Prefoldin subunit 5 (PFDN5), Macaca fascicularis

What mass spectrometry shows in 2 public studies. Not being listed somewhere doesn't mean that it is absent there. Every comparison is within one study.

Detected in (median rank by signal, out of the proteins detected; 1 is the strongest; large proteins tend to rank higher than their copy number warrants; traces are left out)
* cerebral cortex | #1600 of 5300 (1 study)
* spinal cord | #2200 of 5200 (1 study)

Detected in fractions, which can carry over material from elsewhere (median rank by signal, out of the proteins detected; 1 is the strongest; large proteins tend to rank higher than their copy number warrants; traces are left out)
* cerebral cortex, synaptosomes | #1700 of 7900 (1 study)